== CBR4, Carbonyl reductase 4 in Chlorocebus sabaeus [A0A0D9S226] ==

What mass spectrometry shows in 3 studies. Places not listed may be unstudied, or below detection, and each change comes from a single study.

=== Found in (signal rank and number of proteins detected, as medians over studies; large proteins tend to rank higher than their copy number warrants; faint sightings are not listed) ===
- Vero E6 cells	rank 1700 of 6100 (1 study)
- Vero E6 cells (Chlorocebus sabaeus with Severe acute respiratory syndrome coronavirus 2)	rank 2300 of 5300 (2 studies, 2000 to 2700)
- COS-7 cells	rank 4200 of 7900 (1 study)